## Pcp4l1 (Purkinje cell protein 4-like 1), Rattus norvegicus [A0A8I6AUS6]

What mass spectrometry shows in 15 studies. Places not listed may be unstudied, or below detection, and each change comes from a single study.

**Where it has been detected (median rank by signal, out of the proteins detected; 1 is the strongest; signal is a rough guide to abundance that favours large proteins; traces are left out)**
- spinal dorsal horn | #1100 of 1700 (1 study)
- nucleus accumbens | #2100 of 5900 (2 studies, 1800 to 2500)
- hippocampus | #3000 of 6000 (4 studies, 2000 to 4800)
- cardiomyocytes | #2700 of 4700 (2 studies, 2200 to 3200)
- left atrium | #3400 of 5600 (1 study)
- cerebellar white matter | #3200 of 4900 (1 study)
- right atrium | #3600 of 5700 (1 study)
- frontal cortex | #4100 of 6700 (1 study)
- neurointermediate lobe of pituitary | #5300 of 7800 (1 study)
- INS-1E cells | #7100 of 10000 (1 study)

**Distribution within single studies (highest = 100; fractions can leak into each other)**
- fractions of INS-1E cells: cytoplasm 100, whole 18

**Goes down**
- Tbx18 transduction vs GFP transduction [neonatal rat ventricular myocytes in culture]: 3.8× (n=5)

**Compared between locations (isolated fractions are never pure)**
- cytoplasm vs total lysate [Rattus norvegicus INS-1E cells]: 4× higher (n=3)
- left atrium vs left ventricle [heart tissue of rats]: 2.2× higher (n=3)